**At2g38870 (Putative protease inhibitor) in Arabidopsis thaliana**

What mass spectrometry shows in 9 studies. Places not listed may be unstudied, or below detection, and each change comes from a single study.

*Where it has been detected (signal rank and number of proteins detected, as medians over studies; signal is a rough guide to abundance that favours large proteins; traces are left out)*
- dry seed	no. 130 of 2800 (1 study)
- seed	no. 270 of 7800 (1 study)
- whole plant	no. 2500 of 10000 (1 study)
- leaf	no. 1800 of 3700 (1 study)

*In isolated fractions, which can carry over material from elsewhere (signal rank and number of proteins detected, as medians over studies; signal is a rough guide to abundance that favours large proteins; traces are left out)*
- seedling-fungus co-culture, culture medium (Arabidopsis thaliana with Trichoderma harzianum)	no. 96 of 560 (1 study)
- rosette, apoplast	no. 180 of 780 (1 study)
- leaf apoplast, apoplastic fluid (Arabidopsis thaliana with Albugo laibachii)	no. 410 of 2000 (1 study)
- leaf apoplast, apoplastic fluid (Arabidopsis thaliana with Albugo candida)	no. 420 of 2000 (1 study)

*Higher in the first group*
- leaves of 28-day-old Arabidopsis thaliana plants | pNHP1 line vs wild type | quantified only in pNHP1 (n=3)

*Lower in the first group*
- rosettes of Arabidopsis thaliana Col-0 plants grown in 12 h light/12 h dark | lhy cca1 mutant vs wild type, both at 90 min twilight | 3.2x (n=4)